## Marginal zinc deficiency with DEHP exposure and steroids in the brain of male fetal rats

Pregnant Sprague-Dawley rats received a marginally zinc-deficient diet together with the plasticizer di(2-ethylhexyl) phthalate (DEHP). Brains of their male fetuses were compared with those from dams fed a control diet without DEHP. The two treatments are combined, so effects of zinc status and of DEHP cannot be separated here. DEHP is broken down to mono(2-ethylhexyl) phthalate (MEHP).

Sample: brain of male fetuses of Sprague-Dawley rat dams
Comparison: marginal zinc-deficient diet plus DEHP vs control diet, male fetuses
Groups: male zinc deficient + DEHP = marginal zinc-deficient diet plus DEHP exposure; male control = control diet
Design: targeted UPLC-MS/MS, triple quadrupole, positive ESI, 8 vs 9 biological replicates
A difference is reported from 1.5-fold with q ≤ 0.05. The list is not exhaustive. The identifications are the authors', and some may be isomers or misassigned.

Of 14 compounds compared, 1 was higher and none lower in “male zinc deficient + DEHP” than in “male control”.

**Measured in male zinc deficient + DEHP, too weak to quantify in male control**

| Molecule | Replicates detected |
| --- | --- |
| Mono(2-ethylhexyl) phthalate | 8/8 |

MEHP was present in male fetal brains from treated dams and was not detected in controls, which confirms transfer of the exposure to the fetus. No steroid measured passed the test for a difference between the groups.